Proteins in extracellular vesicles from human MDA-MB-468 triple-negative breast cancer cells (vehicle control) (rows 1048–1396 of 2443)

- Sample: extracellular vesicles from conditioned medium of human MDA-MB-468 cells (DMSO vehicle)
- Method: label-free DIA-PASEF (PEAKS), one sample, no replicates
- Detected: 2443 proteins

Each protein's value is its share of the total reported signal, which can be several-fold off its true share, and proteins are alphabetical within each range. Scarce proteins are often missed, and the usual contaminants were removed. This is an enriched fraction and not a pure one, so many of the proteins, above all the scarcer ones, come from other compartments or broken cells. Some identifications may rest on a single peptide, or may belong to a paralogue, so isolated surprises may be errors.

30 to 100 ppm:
gene	protein	usual_location
ABCG2	Broad substrate specificity ATP-binding cassette transporter ABCG2	cell membrane and apical cell membrane
ABRACL	Costars family protein ABRACL	
ACSL3	Fatty acid CoA ligase Acsl3	mitochondrion and peroxisome
ACSS2	Acetyl-coenzyme A synthetase, cytoplasmic	cytoplasm and cytosol
ACTR1A	Alpha-centractin	cytoplasm and cytoskeleton
ADSL	Adenylosuccinate lyase	
AHSA1	Activator of 90 kDa heat shock protein ATPase homolog 1	cytoplasm and cytosol
AIDA	Axin interactor, dorsalization-associated protein	
AK1	Adenylate kinase isoenzyme 1	cytoplasm
ALDH3B1	Aldehyde dehydrogenase family 3 member B1	cell membrane
ALDH7A1	Alpha-aminoadipic semialdehyde dehydrogenase	cytoplasm and cytosol
ALDOB	Fructose-bisphosphate aldolase B	cytoplasm and cytosol
ALPG	Alkaline phosphatase, germ cell type	cell membrane
ANP32B	Acidic leucine-rich nuclear phosphoprotein 32 family member B	nucleus and cytoplasm
ANXA8	Annexin A8	
ANXA8L1	Annexin A8-like protein 1	
AP1S1	AP-1 complex subunit sigma-1A	Golgi and cytoplasmic vesicle membrane
APOE	Apolipoprotein E	secreted and extracellular space
ARHGAP1	Rho GTPase-activating protein 1	cytoplasm
ARHGEF16	Rho guanine nucleotide exchange factor 16	cytoplasm
ARL1	ADP-ribosylation factor-like protein 1	Golgi and membrane
ARL6IP5	PRA1 family protein 3	endoplasmic reticulum and cell membrane
ARPC5L	Actin-related protein 2/3 complex subunit 5-like protein	cytoplasm and cytoskeleton
ATOX1	Copper transport protein ATOX1	
ATP2B2	Plasma membrane calcium-transporting ATPase 2	cell membrane and synapse
ATP6V1B2	V-type proton ATPase subunit B, brain isoform	apical cell membrane and melanosome
ATP6V1E1	V-type proton ATPase subunit E 1	apical cell membrane and cytoplasmic vesicle
ATP6V1G1	V-type proton ATPase subunit G 1	apical cell membrane
ATXN10	Ataxin-10	cytoplasm and perinuclear region
BCAP31	B-cell receptor-associated protein 31	endoplasmic reticulum
BCHE	Cholinesterase	secreted
BLVRA	Biliverdin reductase A	cytoplasm and cytosol
BMPR2	Bone morphogenetic protein receptor type-2	cell membrane
BRK1	Protein BRICK1	cytoplasm and cytoskeleton
BSPRY	B box and SPRY domain-containing protein	cytoplasm and membrane
BST2	Bone marrow stromal antigen 2	Golgi and cell membrane
BZW2	eIF5-mimic protein 1	cytoplasm
C1GALT1	Glycoprotein-N-acetylgalactosamine 3-beta-galactosyltransferase 1	membrane
CADM4	Cell adhesion molecule 4	membrane
CAPN7	Calpain-7	nucleus
CAPNS2	Calpain small subunit 2	cytoplasm and cell membrane
CARS1	Cysteine--tRNA ligase, cytoplasmic	cytoplasm
CCL21	C-C motif chemokine 21	secreted
CD63	CD63 antigen	cell membrane and lysosome
CDC20	Cell division cycle protein 20 homolog	cytoplasm and cytoskeleton
CEACAM5	Cell adhesion molecule CEACAM5	cell membrane and apical cell membrane
CEACAM8	Cell adhesion molecule CEACAM8	cell membrane and cell surface
CFI	Complement factor I	secreted and extracellular space
CHMP3	Charged multivesicular body protein 3	cytoplasm and cytosol
CHMP6	Charged multivesicular body protein 6	endomembrane system and endosome membrane
CLDN12	Claudin-12	cell junction and tight junction
CLSTN1	Calsyntenin-1	postsynaptic cell membrane and endoplasmic reticulum
CNN3	Calponin-3	
CNNM3	Metal transporter CNNM3	cell membrane
COPB1	Coatomer subunit beta	cytoplasm and Golgi
COPE	Coatomer subunit epsilon	cytoplasm and Golgi
COPG1	Coatomer subunit gamma-1	cytoplasm and Golgi
CORO1A	Coronin-1A	cytoplasm and cytoskeleton
CPNE5	Copine-5	perikaryon and cell projection
CPNE9	Copine-9	
CSDE1	Cold shock domain-containing protein E1	cytoplasm and stress granule
CSE1L	Exportin-2	cytoplasm and nucleus
CSNK2A2	Casein kinase II subunit alpha'	nucleus and cytoplasm
CSNK2A3	Casein kinase II subunit alpha 3	
CSNK2B	Casein kinase II subunit beta	nucleus
CSTB	Cystatin-B	cytoplasm and nucleus
CTNNA2	Catenin alpha-2	cell membrane and cytoplasm
DARS1	Aspartate--tRNA ligase, cytoplasmic	cytoplasm and cytosol
DDX39B	Spliceosome RNA helicase DDX39B	nucleus and cytoplasm
DHX9	ATP-dependent RNA helicase A	nucleus and nucleoplasm
DNAJB1	DnaJ homolog subfamily B member 1	cytoplasm and nucleus
DNAJC25	DnaJ homolog subfamily C member 25	membrane
DNAJC5	DnaJ homolog subfamily C member 5	cytoplasm and cytosol
DNPH1	5-hydroxymethyl-dUMP N-hydrolase	cytoplasm and nucleus
DPYSL3	Dihydropyrimidinase-related protein 3	cytoplasm and cell projection
DTNB	Dystrobrevin beta	cytoplasm and postsynaptic density
EFR3A	Protein EFR3 homolog A	cell membrane and cytoplasm
EIF2S1	Eukaryotic translation initiation factor 2 subunit 1	cytoplasm and stress granule
EIF3A	Eukaryotic translation initiation factor 3 subunit A	cytoplasm
EIF4G2	Eukaryotic translation initiation factor 4 gamma 2	
EIF4H	Eukaryotic translation initiation factor 4H	cytoplasm and perinuclear region
EIF6	Eukaryotic translation initiation factor 6	cytoplasm and nucleus
ENAH	Protein enabled homolog	cytoplasm and cytoskeleton
ENPP4	Bis(5'-adenosyl)-triphosphatase ENPP4	cell membrane
ENPP7	Ectonucleotide pyrophosphatase/phosphodiesterase family member 7	cell membrane
EPB41L4B	Band 4.1-like protein 4B	cytoplasm and cell junction
EPN1	Epsin-1	cytoplasm and cell membrane
EPS8L1	Epidermal growth factor receptor kinase substrate 8-like protein 1	cytoplasm
EPS8L2	Epidermal growth factor receptor kinase substrate 8-like protein 2	cytoplasm and cell projection
ERH	Enhancer of rudimentary homolog	nucleus
ERP29	Endoplasmic reticulum resident protein 29	endoplasmic reticulum and melanosome
ETF1	Eukaryotic peptide chain release factor subunit 1	cytoplasm
FAM234A	Protein FAM234A	membrane
FBLN1	Fibulin-1	secreted and extracellular space
FER1L5	Fer-1-like protein 5	cell membrane and membrane
FMNL2	Formin-like protein 2	cytoplasm
FNBP1L	Formin-binding protein 1-like	cytoplasm and cytoskeleton
FRMD8	FERM domain-containing protein 8	cytoplasm and cytosol
FTH1	Ferritin heavy chain	cytoplasm and lysosome
GCLC	Glutamate--cysteine ligase catalytic subunit	
GFUS	GDP-L-fucose synthase	
GGT2P	Inactive glutathione hydrolase 2	cytoplasm and perinuclear region
GGT5	Glutathione hydrolase 5 proenzyme	membrane
GGTLC2	Glutathione hydrolase light chain 2	
GGTLC3	Glutathione hydrolase light chain 3	
GIPC3	PDZ domain-containing protein GIPC3	
GLOD4	Glyoxalase domain-containing protein 4	mitochondrion
GLT8D1	Glycosyltransferase 8 domain-containing protein 1	membrane
GNAL	Guanine nucleotide-binding protein G(olf) subunit alpha	cell membrane
GNAO1	Guanine nucleotide-binding protein G(o) subunit alpha	cell membrane and membrane
GORASP2	Golgi reassembly-stacking protein 2	Golgi and endoplasmic reticulum
GOSR1	Golgi SNAP receptor complex member 1	Golgi
GPNMB	Transmembrane glycoprotein NMB	cell membrane and melanosome membrane
GPR108	Protein GPR108	Golgi
GPX4	Phospholipid hydroperoxide glutathione peroxidase GPX4	mitochondrion and cytoplasm
GRK2	Beta-adrenergic receptor kinase 1	cytoplasm and cell membrane
GSR	Glutathione reductase, mitochondrial	mitochondrion and cytoplasm
HEXA	Beta-hexosaminidase subunit alpha	lysosome
HGS	Hepatocyte growth factor-regulated tyrosine kinase substrate	cytoplasm and early endosome membrane
HMGCLL1	3-hydroxy-3-methylglutaryl-CoA lyase, cytoplasmic	cytoplasm and cytosol
HNRNPU	Heterogeneous nuclear ribonucleoprotein U	nucleus and chromosome
HNRNPUL2	Heterogeneous nuclear ribonucleoprotein U-like protein 2	nucleus
HSD17B12	Very-long-chain 3-oxoacyl-CoA reductase	endoplasmic reticulum
HSP90AA4P	Putative heat shock protein HSP 90-alpha A4	cytoplasm
ICOSLG	ICOS ligand	cell membrane
IFITM3	Interferon-induced transmembrane protein 3	cell membrane and late endosome membrane
IGF1R	Insulin-like growth factor 1 receptor	cell membrane
IL6ST	Interleukin-6 receptor subunit beta	cell membrane and secreted
IMPDH2	Inosine-5'-monophosphate dehydrogenase 2	cytoplasm and nucleus
INF2	Inverted formin-2	cytoplasm and perinuclear region
ITM2C	Integral membrane protein 2C	lysosome and cell membrane
KCNG3	Voltage-gated potassium channel regulatory subunit KCNG3	cell membrane and cytoplasm
KPNA2	Importin subunit alpha-1	cytoplasm and nucleus
L1CAM	Neural cell adhesion molecule L1	cell membrane and cell projection
LAMB1	Laminin subunit beta-1	secreted and extracellular space
LAMC1	Laminin subunit gamma-1	secreted and extracellular space
LAMTOR1	Ragulator complex protein LAMTOR1	lysosome and late endosome membrane
LASP1	LIM and SH3 domain protein 1	cytoplasm and cell cortex
LGMN	Legumain	lysosome
LIMS2	LIM and senescent cell antigen-like-containing domain protein 2	nucleus and cell junction
LIPA	Lysosomal acid lipase/cholesteryl ester hydrolase	lysosome
LRRC8A	Volume-regulated anion channel subunit LRRC8A	cell membrane and lysosome
MAP3K8	Mitogen-activated protein kinase kinase kinase 8	cytoplasm
MAPK1	Mitogen-activated protein kinase 1	cytoplasm and cytoskeleton
MARVELD3	MARVEL domain-containing protein 3	membrane and cell junction
MAT2A	S-adenosylmethionine synthase isoform type-2	
MAT2B	Methionine adenosyltransferase 2 subunit beta	
MCTS2	Malignant T-cell-amplified sequence 2	cytoplasm
MEMO1	Protein MEMO1	
MGAT1	Alpha-1,3-mannosyl-glycoprotein 2-beta-N-acetylglucosaminyltransferase	Golgi and cytoplasm
MINDY3	Ubiquitin carboxyl-terminal hydrolase MINDY-3	nucleus
MOB1A	MOB kinase activator 1A	
MST1R	Macrophage-stimulating protein receptor	membrane
MYO1A	Unconventional myosin-Ia	
NAE1	NEDD8-activating enzyme E1 regulatory subunit	cell membrane
NAP1L4	Nucleosome assembly protein 1-like 4	nucleus and cytoplasm
NAXE	NAD(P)H-hydrate epimerase	mitochondrion and secreted
NCK2	Cytoplasmic protein NCK2	cytoplasm and endoplasmic reticulum
NIF3L1	NIF3-like protein 1	cytoplasm and nucleus
NOL3	Nucleolar protein 3	nucleus and nucleolus
NPEPPSL1	Puromycin-sensitive aminopeptidase-like protein	
NRDC	Nardilysin	mitochondrion and cell projection
NSFL1C	NSFL1 cofactor p47	nucleus and Golgi
OLFML3	Olfactomedin-like protein 3	secreted
OSTF1	Osteoclast-stimulating factor 1	cytoplasm
PABPC1	Polyadenylate-binding protein 1	cytoplasm and stress granule
PABPC3	Polyadenylate-binding protein 3	cytoplasm
PACC1	Proton-activated chloride channel	cell membrane
PACSIN1	Protein kinase C and casein kinase substrate in neurons protein 1	cytoplasm and cell projection
PAFAH1B1	Platelet-activating factor acetylhydrolase IB subunit beta	cytoplasm and cytoskeleton
PARVA	Alpha-parvin	cell junction and focal adhesion
PDCD5	Programmed cell death protein 5	
PDIA6	Protein disulfide-isomerase A6	endoplasmic reticulum and cell membrane
PDLIM1	PDZ and LIM domain protein 1	cytoplasm and cytoskeleton
PFDN6	Prefoldin subunit 6	
PFKL	ATP-dependent 6-phosphofructokinase, liver type	cytoplasm
PGM2	Phosphopentomutase	cytoplasm and cytosol
PGRMC1	Membrane-associated progesterone receptor component 1	microsome membrane and smooth endoplasmic reticulum membrane
PI4K2A	Phosphatidylinositol 4-kinase type 2-alpha	Golgi and membrane raft
PI4K2B	Phosphatidylinositol 4-kinase type 2-beta	cytoplasm and cytosol
PI4KAP2	Putative phosphatidylinositol 4-kinase alpha-like protein P2	
PIP4P1	Type 1 phosphatidylinositol 4,5-bisphosphate 4-phosphatase	late endosome membrane and lysosome
PITPNA	Phosphatidylinositol transfer protein alpha isoform	cytoplasm and nucleus
PLCG2	1-phosphatidylinositol 4,5-bisphosphate phosphodiesterase gamma-2	membrane raft
PLEC	Plectin	cytoplasm and cytoskeleton
PLEKHB2	Pleckstrin homology domain-containing family B member 2	recycling endosome membrane
PLIN3	Perilipin-3	lipid droplet and endosome membrane
PLPP2	Phospholipid phosphatase 2	membrane and cell membrane
PPA2	Inorganic pyrophosphatase 2, mitochondrial	mitochondrion
PPFIA1	Liprin-alpha-1	cytoplasm and cell cortex
PPIB	Peptidyl-prolyl cis-trans isomerase B	virion and endoplasmic reticulum
PPP1CB	Serine/threonine-protein phosphatase PP1-beta catalytic subunit	cytoplasm and nucleus
PPP3CB	Serine/threonine-protein phosphatase 2B catalytic subunit beta isoform	cytoplasm
PPP3R1	Calcineurin subunit B type 1	cytoplasm and cytosol
PPP5C	Serine/threonine-protein phosphatase 5	nucleus and cytoplasm
PRKCD	Protein kinase C delta type	cytoplasm and perinuclear region
PSMB5	Proteasome subunit beta type-5	cytoplasm and nucleus
PSMB8	Proteasome subunit beta type-8	cytoplasm and nucleus
PSMC2	26S proteasome regulatory subunit 7	cytoplasm
PSMC5	26S proteasome regulatory subunit 8	cytoplasm and nucleus
PSMD1	26S proteasome non-ATPase regulatory subunit 1	
PSMD11	26S proteasome non-ATPase regulatory subunit 11	nucleus and cytoplasm
PSMD2	26S proteasome non-ATPase regulatory subunit 2	
PSMD3	26S proteasome non-ATPase regulatory subunit 3	
PTP4A2	Protein tyrosine phosphatase type IVA 2	cell membrane and early endosome
PTPN11	Tyrosine-protein phosphatase non-receptor type 11	cytoplasm and nucleus
PYCARD	Apoptosis-associated speck-like protein containing a CARD	cytoplasm and inflammasome
QSOX1	Sulfhydryl oxidase 1	Golgi and secreted
RAB20	Ras-related protein Rab-20	Golgi and cytoplasmic vesicle
RAB25	Ras-related protein Rab-25	cell membrane and cytoplasmic vesicle
RABAC1	Prenylated Rab acceptor protein 1	cell membrane and cytoplasm
RANBP6	Ran-binding protein 6	cytoplasm and nucleus
RASA2	Ras GTPase-activating protein 2	cytoplasm and perinuclear region
RBM8A	RNA-binding protein 8A	nucleus and cytoplasm
RCN1	Reticulocalbin-1	endoplasmic reticulum
RHPN2	Rhophilin-2	cytoplasm and perinuclear region
RND3	Rho-related GTP-binding protein RhoE	Golgi
RO60	RNA-binding protein RO60	cytoplasm
ROBO1	Roundabout homolog 1	cell membrane and cell projection
RPL10L	Ribosomal protein uL16-like	cytoplasm
RPL13	Large ribosomal subunit protein eL13	cytoplasm
RPL13A	Large ribosomal subunit protein uL13	cytoplasm
RPL13AP3	Putative ribosomal protein uL13-like	
RPL31	Large ribosomal subunit protein eL31	cytoplasm
RPL36	Large ribosomal subunit protein eL36	cytoplasm and cytosol
RPL8	Large ribosomal subunit protein uL2	cytoplasm
RPS10	Small ribosomal subunit protein eS10	cytoplasm and nucleus
RPS14	Small ribosomal subunit protein uS11	cytoplasm and nucleus
RPS17	Small ribosomal subunit protein eS17	cytoplasm and nucleus
RPS25	Small ribosomal subunit protein eS25	cytoplasm
RPS27	Small ribosomal subunit protein eS27	cytoplasm and nucleus
RPS27L	Ribosomal protein eS27-like	
RPS28	Small ribosomal subunit protein eS28	cytoplasm and cytosol
RPS4Y2	Small ribosomal subunit protein eS4, Y isoform 2	
RPS7	Small ribosomal subunit protein eS7	cytoplasm and cytoskeleton
RPSA2	Small ribosomal subunit protein uS2B	cell membrane and cytoplasm
RTN3	Reticulon-3	endoplasmic reticulum and Golgi
S100A6	Protein S100-A6	nucleus and cytoplasm
SAR1B	Small COPII coat GTPase SAR1B	endoplasmic reticulum and Golgi
SCAMP1	Secretory carrier-associated membrane protein 1	Golgi and recycling endosome membrane
SDC1	Syndecan-1	membrane and secreted
SEC13	Protein SEC13 homolog	cytoplasmic vesicle and copii-coated vesicle membrane
SEC23B	Protein transport protein Sec23B	cytoplasmic vesicle and copii-coated vesicle membrane
SEC24C	Protein transport protein Sec24C	cytoplasmic vesicle and copii-coated vesicle membrane
SEPTIN10	Septin-10	cytoplasm and cytoskeleton
SEPTIN11	Septin-11	cytoplasm and cytoskeleton
SERPINB8	Serpin B8	cytoplasm
SERPINB9	Serpin B9	cytoplasm
SERPINH1	Serpin H1	endoplasmic reticulum
SERPINI2	Serpin I2	secreted
SF3B1	Splicing factor 3B subunit 1	nucleus
SF3B3	Splicing factor 3B subunit 3	nucleus
SH3BP4	SH3 domain-binding protein 4	membrane and clathrin-coated pit
SIGIRR	Single Ig IL-1-related receptor	membrane
SKP1	S-phase kinase-associated protein 1	
SLC23A2	Solute carrier family 23 member 2	cell membrane
SLC25A4	ADP/ATP translocase 1	mitochondrion and membrane
SLC25A5	ADP/ATP translocase 2	mitochondrion and membrane
SLC25A6	ADP/ATP translocase 3	mitochondrion and membrane
SLC26A2	Sulfate transporter	cell membrane and apical cell membrane
SLC26A6	Solute carrier family 26 member 6	cell membrane and apical cell membrane
SLC29A2	Equilibrative nucleoside transporter 2	apical cell membrane and basolateral cell membrane
SLC39A6	Zinc transporter ZIP6	cell membrane and cell projection
SLC5A3	Sodium/myo-inositol cotransporter	apical cell membrane and basolateral cell membrane
SLC7A2	Cationic amino acid transporter 2	cell membrane
SLC9A1	Sodium/hydrogen exchanger 1	cell membrane and basolateral cell membrane
SNAP29	Synaptosomal-associated protein 29	cytoplasm and Golgi
SNF8	Vacuolar-sorting protein SNF8	cytoplasm and endosome membrane
SNRPE	Small nuclear ribonucleoprotein E	cytoplasm and cytosol
SNTB1	Beta-1-syntrophin	cell membrane and sarcolemma
SNX18	Sorting nexin-18	endomembrane system and endosome membrane
SPTLC1	Serine palmitoyltransferase 1	endoplasmic reticulum
SRGAP2	SLIT-ROBO Rho GTPase-activating protein 2	cell membrane and cell projection
SRP68	Signal recognition particle subunit SRP68	cytoplasm and nucleus
ST3GAL4	CMP-N-acetylneuraminate-beta-galactosamide-alpha-2,3-sialyltransferase 4	Golgi and secreted
STAM	Signal transducing adapter molecule 1	cytoplasm and early endosome membrane
STAM2	Signal transducing adapter molecule 2	cytoplasm and early endosome membrane
STK26	Serine/threonine-protein kinase 26	cytoplasm and Golgi
STMN2	Stathmin-2	cytoplasm and perinuclear region
STRAP	Serine-threonine kinase receptor-associated protein	cytoplasm and nucleus
STUB1	E3 ubiquitin-protein ligase CHIP	cytoplasm and nucleus
STX10	Syntaxin-10	Golgi
STX12	Syntaxin-12	endosome membrane and Golgi
STX3	Syntaxin-3	apical cell membrane and nucleus
STXBP1	Syntaxin-binding protein 1	cytoplasm and cytosol
SUB1	Activated RNA polymerase II transcriptional coactivator p15	nucleus
SURF4	Surfeit locus protein 4	endoplasmic reticulum and Golgi
SVIP	Small VCP/p97-interacting protein	membrane and smooth endoplasmic reticulum membrane
TAOK1	Serine/threonine-protein kinase TAO1	cytoplasm
TBC1D10A	TBC1 domain family member 10A	cell projection and microvillus
TGFB2	Transforming growth factor beta-2 proprotein	secreted and extracellular space
THBS4	Thrombospondin-4	endoplasmic reticulum and sarcoplasmic reticulum
TICAM2	TIR domain-containing adapter molecule 2	cytoplasm and Golgi
TIPRL	TIP41-like protein	cytoplasm
TKFC	Triokinase/FMN cyclase	
TLR9	Toll-like receptor 9	endoplasmic reticulum and early endosome membrane
TMCO1	Calcium load-activated calcium channel	endoplasmic reticulum and Golgi
TMED2	Transmembrane emp24 domain-containing protein 2	cytoplasmic vesicle membrane and cytoplasmic vesicle
TMED9	Transmembrane emp24 domain-containing protein 9	endoplasmic reticulum and Golgi
TMEM45A	Transmembrane protein 45A	membrane
TMSB4X	Thymosin beta-4	cytoplasm and cytoskeleton
TNFRSF10B	Tumor necrosis factor receptor superfamily member 10B	membrane
TNPO1	Transportin-1	cytoplasm and nucleus
TP53I11	Tumor protein p53-inducible protein 11	membrane
TPM1	Tropomyosin alpha-1 chain	cytoplasm and cytoskeleton
TPM3	Tropomyosin alpha-3 chain	cytoplasm and cytoskeleton
TRIM28	Transcription intermediary factor 1-beta	nucleus
TRIP10	Cdc42-interacting protein 4	cytoplasm and cytoskeleton
TSN	Translin	cytoplasm and nucleus
TSNAX	Translin-associated protein X	cytoplasm and perinuclear region
TSPAN5	Tetraspanin-5	cell membrane
TUBA1C	Tubulin alpha-1C chain	cytoplasm and cytoskeleton
TUBB6	Tubulin beta-6 chain	cytoplasm and cytoskeleton
TWF1	Twinfilin-1	cytoplasm and cytoskeleton
TXNDC5	Thioredoxin domain-containing protein 5	endoplasmic reticulum
UBA2	SUMO-activating enzyme subunit 2	cytoplasm and nucleus
UBE2NL	Putative ubiquitin-conjugating enzyme E2 N-like	
UBE2V1	Ubiquitin-conjugating enzyme E2 variant 1	nucleus
UBL5	Ubiquitin-like protein 5	cytoplasm and nucleus
UROD	Uroporphyrinogen decarboxylase	cytoplasm and cytosol
USP5	Ubiquitin carboxyl-terminal hydrolase 5	cytoplasm and stress granule
UTRN	Utrophin	postsynaptic cell membrane and cytoplasm
WASF1	Actin-binding protein WASF1	cytoplasm and cytoskeleton
WNT6	Protein Wnt-6	secreted and extracellular space
YBX1	Y-box-binding protein 1	cytoplasm and nucleus
YIPF4	Protein YIPF4	Golgi

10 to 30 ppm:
gene	name	usual_location
ADGRL1	Adhesion G protein-coupled receptor L1	cell membrane and cell projection
AKR1C2	Aldo-keto reductase family 1 member C2	cytoplasm and cytosol
ARCN1	Coatomer subunit delta	cytoplasm and Golgi
BUB3	Mitotic checkpoint protein BUB3	nucleus and chromosome
CBS	Cystathionine beta-synthase	cytoplasm and nucleus
CCNY	Cyclin-Y	cell membrane and nucleus
CHRM3	Muscarinic acetylcholine receptor M3	cell membrane and postsynaptic cell membrane
HEBP2	Heme-binding protein 2	cytoplasm and mitochondrion
HYAL2	Hyaluronidase-2	cell membrane
IL27RA	Interleukin-27 receptor subunit alpha	membrane
PFDN5	Prefoldin subunit 5	nucleus and cytoplasm
POR	NADPH--cytochrome P450 reductase	endoplasmic reticulum
PSEN2	Presenilin-2	endoplasmic reticulum and Golgi
RBBP7	Histone-binding protein RBBP7	nucleus
SLC52A2	Solute carrier family 52, riboflavin transporter, member 2	cell membrane
SLC6A2	Sodium-dependent noradrenaline transporter	cell membrane and cell projection
SLC7A11	Cystine/glutamate transporter	cell membrane and cell projection
SYNGR2	Synaptogyrin-2	cytoplasmic vesicle membrane and cytoplasmic vesicle
TMED5	Transmembrane emp24 domain-containing protein 5	endoplasmic reticulum and Golgi
TMEM59	Transmembrane protein 59	late endosome membrane and lysosome
TRIO	Triple functional domain protein	cytoplasm and cell projection
UBA3	NEDD8-activating enzyme E1 catalytic subunit	
VAMP2	Vesicle-associated membrane protein 2	cytoplasmic vesicle and secretory vesicle